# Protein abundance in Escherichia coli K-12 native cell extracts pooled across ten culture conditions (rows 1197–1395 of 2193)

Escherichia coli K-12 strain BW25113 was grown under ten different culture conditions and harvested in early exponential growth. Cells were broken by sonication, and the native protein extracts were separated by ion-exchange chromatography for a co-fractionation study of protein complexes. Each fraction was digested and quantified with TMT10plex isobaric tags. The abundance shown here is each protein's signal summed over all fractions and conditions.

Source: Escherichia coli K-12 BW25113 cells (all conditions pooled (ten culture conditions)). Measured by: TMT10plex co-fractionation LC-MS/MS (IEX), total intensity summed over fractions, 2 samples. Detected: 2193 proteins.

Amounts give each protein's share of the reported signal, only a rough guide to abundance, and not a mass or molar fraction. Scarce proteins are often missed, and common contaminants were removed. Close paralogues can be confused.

  lplA Lipoate-protein ligase A: 30 ppm
  gloB Hydroxyacylglutathione hydrolase GloB: 30 ppm
  rsmC Ribosomal RNA small subunit methyltransferase C: 30 ppm
  rlmD 23S rRNA (uracil(1939)-C(5))-methyltransferase RlmD: 30 ppm
  ybdK Putative glutamate--cysteine ligase 2: 30 ppm
  zapE Cell division protein ZapE: 30 ppm
  fruA PTS system fructose-specific EIIB'BC component: 30 ppm
  cysN Sulfate adenylyltransferase subunit 1: 30 ppm
  hflC Modulator of FtsH protease HflC: 29 ppm
  ycgJ Uncharacterized protein YcgJ: 29 ppm
  dnaG DNA primase: 29 ppm
  ynfB UPF0482 protein YnfB: 29 ppm
  rapA RNA polymerase-associated protein RapA: 29 ppm
  yfhM Alpha-2-macroglobulin: 29 ppm
  ycfH Uncharacterized metal-dependent hydrolase YcfH: 29 ppm
  treR HTH-type transcriptional regulator TreR: 29 ppm
  rsmD Ribosomal RNA small subunit methyltransferase D: 28 ppm
  gntR HTH-type transcriptional regulator GntR: 28 ppm
  yibT Uncharacterized protein YibT: 28 ppm
  yecF Uncharacterized protein YecF: 28 ppm
  gudD Glucarate dehydratase: 28 ppm
  ttcA tRNA-cytidine(32) 2-sulfurtransferase: 28 ppm
  rpoD RNA polymerase sigma factor RpoD: 28 ppm
  ygeW Putative carbamoyltransferase YgeW: 28 ppm
  nudE ADP compounds hydrolase NudE: 28 ppm
  sseA 3-mercaptopyruvate sulfurtransferase: 28 ppm
  yjgM Uncharacterized N-acetyltransferase YjgM: 28 ppm
  hsdM Type I restriction enzyme EcoKI methylase subunit: 28 ppm
  dnaX DNA polymerase III subunit tau: 28 ppm
  potD Spermidine/putrescine-binding periplasmic protein: 28 ppm
  frdB Fumarate reductase iron-sulfur subunit: 27 ppm
  uidR HTH-type transcriptional regulator UidR: 27 ppm
  rlmJ Ribosomal RNA large subunit methyltransferase J: 27 ppm
  ascG HTH-type transcriptional regulator AscG: 27 ppm
  dnaQ DNA polymerase III subunit epsilon: 27 ppm
  yphF ABC transporter periplasmic-binding protein YphF: 27 ppm
  chbB PTS system N,N'-diacetylchitobiose-specific EIIB component: 27 ppm
  bcsC Cellulose synthase operon protein C: 27 ppm
  hycB Formate hydrogenlyase subunit 2: 27 ppm
  dapF Diaminopimelate epimerase: 26 ppm
  cadA Inducible lysine decarboxylase: 26 ppm
  lpoA Penicillin-binding protein activator LpoA: 26 ppm
  efeB Deferrochelatase: 26 ppm
  ybdR Uncharacterized zinc-type alcohol dehydrogenase-like protein YbdR: 26 ppm
  ispA Farnesyl diphosphate synthase: 26 ppm
  holA DNA polymerase III subunit delta: 26 ppm
  dsdA D-serine dehydratase: 26 ppm
  yjdJ Uncharacterized protein YjdJ: 25 ppm
  narH Respiratory nitrate reductase 1 beta chain: 25 ppm
  pptA Tautomerase PptA: 25 ppm
  eutC Ethanolamine ammonia-lyase small subunit: 25 ppm
  nudF ADP-ribose pyrophosphatase: 25 ppm
  hyaA Hydrogenase-1 small chain: 25 ppm
  aaeR HTH-type transcriptional activator AaeR: 25 ppm
  nsrR HTH-type transcriptional repressor NsrR: 25 ppm
  ydgD Uncharacterized serine protease YdgD: 25 ppm
  rffG dTDP-glucose 4,6-dehydratase 2: 25 ppm
  sapA Probable ABC transporter periplasmic-binding protein SapA: 25 ppm
  yeiQ Uncharacterized oxidoreductase YeiQ: 25 ppm
  surE 5'/3'-nucleotidase SurE: 25 ppm
  yoaB RutC family protein YoaB: 25 ppm
  lsrF 3-hydroxy-5-phosphonooxypentane-2,4-dione thiolase: 25 ppm
  ulaR HTH-type transcriptional regulator UlaR: 25 ppm
  ruvA Holliday junction branch migration complex subunit RuvA: 24 ppm
  moaD Molybdopterin synthase sulfur carrier subunit: 24 ppm
  menD 2-succinyl-5-enolpyruvyl-6-hydroxy-3-cyclohexene-1-carboxylate synthase: 24 ppm
  speG Spermidine N(1)-acetyltransferase: 24 ppm
  cohE Prophage repressor CohE: 24 ppm
  uvrB UvrABC system protein B: 24 ppm
  panZ PanD regulatory factor: 24 ppm
  yefM Antitoxin YefM: 24 ppm
  yhiI Uncharacterized protein YhiI: 24 ppm
  mglA Galactose/methyl galactoside import ATP-binding protein MglA: 24 ppm
  thiE Thiamine-phosphate synthase: 24 ppm
  treB PTS system trehalose-specific EIIBC component: 24 ppm
  oppD Oligopeptide transport ATP-binding protein OppD: 24 ppm
  yegU Uncharacterized protein YegU: 24 ppm
  ytfB Cell division protein YtfB: 24 ppm
  secA Protein translocase subunit SecA: 23 ppm
  yhfG Uncharacterized protein YhfG: 23 ppm
  cfa Cyclopropane-fatty-acyl-phospholipid synthase: 23 ppm
  ubiE Ubiquinone/menaquinone biosynthesis C-methyltransferase UbiE: 23 ppm
  cpxA Sensor histidine kinase CpxA: 23 ppm
  hemL Glutamate-1-semialdehyde 2,1-aminomutase: 23 ppm
  hrpA ATP-dependent RNA helicase HrpA: 23 ppm
  fucI L-fucose isomerase: 23 ppm
  lpoB Penicillin-binding protein activator LpoB: 23 ppm
  yecH Uncharacterized protein YecH: 23 ppm
  nudJ Phosphatase NudJ: 23 ppm
  proXp-y Multifunctional Ser/Thr-tRNA deacylase ProXp-y: 23 ppm
  ompC Outer membrane porin C: 23 ppm
  nrdD Anaerobic ribonucleoside-triphosphate reductase: 22 ppm
  yqeF Probable acetyl-CoA acetyltransferase: 22 ppm
  hypE Carbamoyl dehydratase HypE: 22 ppm
  entA 2,3-dihydro-2,3-dihydroxybenzoate dehydrogenase: 22 ppm
  yjdN Protein YjdN: 22 ppm
  cueR HTH-type transcriptional regulator CueR: 22 ppm
  ybhK Putative gluconeogenesis factor: 22 ppm
  der GTPase Der: 22 ppm
  mepA Penicillin-insensitive murein endopeptidase: 22 ppm
  dgoR Galactonate operon transcriptional repressor: 22 ppm
  rsmF Ribosomal RNA small subunit methyltransferase F: 22 ppm
  secB Protein-export protein SecB: 21 ppm
  fadD Long-chain-fatty-acid--CoA ligase: 21 ppm
  ppk Polyphosphate kinase: 21 ppm
  gph Phosphoglycolate phosphatase: 21 ppm
  yjjV Uncharacterized metal-dependent hydrolase YjjV: 21 ppm
  hypF Carbamoyltransferase HypF: 21 ppm
  pyrE Orotate phosphoribosyltransferase: 21 ppm
  yheS Probable ATP-binding protein YheS: 21 ppm
  fetA Probable iron export ATP-binding protein FetA: 21 ppm
  rluF Dual-specificity RNA pseudouridine synthase RluF: 21 ppm
  ampH D-alanyl-D-alanine-carboxypeptidase/endopeptidase AmpH: 21 ppm
  ibpB Small heat shock protein IbpB: 21 ppm
  dacC D-alanyl-D-alanine carboxypeptidase DacC: 21 ppm
  ydcI Uncharacterized HTH-type transcriptional regulator YdcI: 21 ppm
  mntR Transcriptional regulator MntR: 21 ppm
  modF ABC transporter ATP-binding protein ModF: 21 ppm
  bcsG Cellulose biosynthesis protein BcsG: 21 ppm
  galR HTH-type transcriptional regulator GalR: 21 ppm
  rcnR Transcriptional repressor RcnR: 21 ppm
  evgS Sensor protein EvgS: 21 ppm
  ybiU Uncharacterized protein YbiU: 21 ppm
  dedD Cell division protein DedD: 21 ppm
  rsuA Ribosomal small subunit pseudouridine synthase A: 21 ppm
  bioH Pimeloyl-[acyl-carrier protein] methyl ester esterase: 20 ppm
  argR Arginine repressor: 20 ppm
  cmoB tRNA U34 carboxymethyltransferase: 20 ppm
  queD 6-carboxy-5,6,7,8-tetrahydropterin synthase: 20 ppm
  allR HTH-type transcriptional repressor AllR: 20 ppm
  apaH Bis(5'-nucleosyl)-tetraphosphatase [symmetrical]: 20 ppm
  ybcL UPF0098 protein YbcL: 20 ppm
  yajG Uncharacterized lipoprotein YajG: 20 ppm
  ycbB Probable L,D-transpeptidase YcbB: 20 ppm
  secD Protein translocase subunit SecD: 20 ppm
  ybdZ Enterobactin biosynthesis protein YbdZ: 20 ppm
  aaaT L-amino acid N-acetyltransferase AaaT: 20 ppm
  yjdI Uncharacterized protein YjdI: 20 ppm
  srmB ATP-dependent RNA helicase SrmB: 20 ppm
  yagH Putative beta-xylosidase: 20 ppm
  hpf Ribosome hibernation promoting factor: 20 ppm
  yicI Alpha-xylosidase: 20 ppm
  trpGD Bifunctional protein TrpGD: 20 ppm
  fhuC Iron(3+)-hydroxamate import ATP-binding protein FhuC: 19 ppm
  mazF Endoribonuclease toxin MazF: 19 ppm
  nadD Nicotinate-nucleotide adenylyltransferase: 19 ppm
  lacI Lactose operon repressor: 19 ppm
  yqgF Putative pre-16S rRNA nuclease: 19 ppm
  deaD ATP-dependent RNA helicase DeaD: 19 ppm
  preT NAD-dependent dihydropyrimidine dehydrogenase subunit PreT: 19 ppm
  mog Molybdopterin adenylyltransferase: 19 ppm
  ytfP Gamma-glutamylcyclotransferase family protein YtfP: 19 ppm
  rlmA 23S rRNA (guanine(745)-N(1))-methyltransferase: 19 ppm
  rsmJ Ribosomal RNA small subunit methyltransferase J: 19 ppm
  ftnA Bacterial non-heme ferritin: 19 ppm
  yacC Uncharacterized protein YacC: 19 ppm
  ydcJ 2-oxoadipate dioxygenase/decarboxylase: 18 ppm
  yfeW Putative D-alanyl-D-alanine carboxypeptidase: 18 ppm
  thiS Sulfur carrier protein ThiS: 18 ppm
  mreC Cell shape-determining protein MreC: 18 ppm
  yheU UPF0270 protein YheU: 18 ppm
  malS Periplasmic alpha-amylase: 18 ppm
  kch Voltage-gated potassium channel Kch: 18 ppm
  yicC Endoribonuclease YicC: 18 ppm
  rseA Anti-sigma-E factor RseA: 18 ppm
  wecD dTDP-fucosamine acetyltransferase: 18 ppm
  yfcG Disulfide-bond oxidoreductase YfcG: 18 ppm
  prmB Ribosomal protein uL3 glutamine methyltransferase: 18 ppm
  rsfS Ribosomal silencing factor RsfS: 18 ppm
  tilS tRNA(Ile)-lysidine synthase: 18 ppm
  ydeJ Protein YdeJ: 18 ppm
  ydhS Uncharacterized protein YdhS: 18 ppm
  yniA Probable ketoamine kinase YniA: 18 ppm
  dnaA Chromosomal replication initiator protein DnaA: 18 ppm
  mutS DNA mismatch repair protein MutS: 17 ppm
  yaeR Uncharacterized protein YaeR: 17 ppm
  fecB Fe(3+) dicitrate-binding periplasmic protein FecB: 17 ppm
  dnaT Replication restart protein DnaT: 17 ppm
  relA GTP pyrophosphokinase: 17 ppm
  pabC Aminodeoxychorismate lyase: 17 ppm
  eutL Bacterial microcompartment shell protein EutL: 17 ppm
  fdhE Protein FdhE: 17 ppm
  cusR Transcriptional regulatory protein CusR: 17 ppm
  ycfS Probable L,D-transpeptidase YcfS: 17 ppm
  mnmC tRNA 5-methylaminomethyl-2-thiouridine biosynthesis bifunctional protein MnmC: 17 ppm
  yeaE Methylglyoxal reductase YeaE: 17 ppm
  ygaC Uncharacterized protein YgaC: 17 ppm
  ykgE Uncharacterized protein YkgE: 17 ppm
  birA Bifunctional ligase/repressor BirA: 17 ppm
  ypfG Uncharacterized protein YpfG: 17 ppm
  tusE Sulfurtransferase TusE: 16 ppm
  ybcH Uncharacterized protein YbcH: 16 ppm
  ispU Ditrans,polycis-undecaprenyl-diphosphate synthase ((2E,6E)-farnesyl-diphosphate specific): 16 ppm
  ampD 1,6-anhydro-N-acetylmuramyl-L-alanine amidase AmpD: 16 ppm
  nanE Putative N-acetylmannosamine-6-phosphate 2-epimerase: 16 ppm
  bioB Biotin synthase: 16 ppm
  yhcA Uncharacterized fimbrial chaperone YhcA: 16 ppm
  epmA Elongation factor P--(R)-beta-lysine ligase: 16 ppm
  sufC Probable ATP-dependent transporter SufC: 16 ppm